**Proteasome subunit alpha type (VIT_10s0042g00070) in Vitis vinifera [A5BSR0]**

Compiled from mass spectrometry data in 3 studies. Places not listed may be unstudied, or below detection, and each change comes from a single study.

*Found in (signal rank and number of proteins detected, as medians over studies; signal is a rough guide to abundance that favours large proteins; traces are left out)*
leaf petiole (Vitis vinifera with Grapevine red blotch virus)	no. 290 of 4000 (1 study)
leaf petiole	no. 430 of 3900 (1 study)
leaf (Vitis vinifera with Grapevine red blotch virus)	no. 440 of 3000 (1 study)
berry mesocarp	no. 300 of 1400 (1 study)
leaf	no. 460 of 2900 (1 study)
berry skin (Vitis vinifera with Vitis berlandieri with Vitis riparia)	no. 290 of 1000 (1 study)
berry skin	no. 300 of 1000 (1 study)
young leaf (Vitis vinifera with Grapevine red blotch virus)	no. 470 of 2400 (1 study)
young leaf	no. 500 of 2400 (1 study)
berry skin (Vitis vinifera with Vitis labrusca)	no. 320 of 820 (1 study)

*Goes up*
post-veraison vs pre-veraison — berry mesocarp of Niagara Rosada grapevine — 2.2-fold (n=3)
post-veraison vs veraison — berry mesocarp of Niagara Rosada grapevine — 1.6-fold (n=3)